LOC103647867, Ras-related protein RABH1e in Zea mays [A0A1D6F1Y3]

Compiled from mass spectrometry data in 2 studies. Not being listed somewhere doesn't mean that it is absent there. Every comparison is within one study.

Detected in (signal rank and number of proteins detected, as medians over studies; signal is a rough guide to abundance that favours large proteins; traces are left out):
* leaf: no. 710 of 1500 (1 study)
* root: no. 1300 of 2200 (1 study)

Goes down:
* PEG osmotic stress vs control in tolerant line — leaves of popcorn maize seedlings of the osmotic-tolerant inbred line 1824-2 — 2.4-fold (n=3)
* PEG osmotic stress vs control in sensitive line — roots of popcorn maize seedlings of the osmotic-sensitive inbred line 1877-3 — quantified only in Sensitive control (n=3)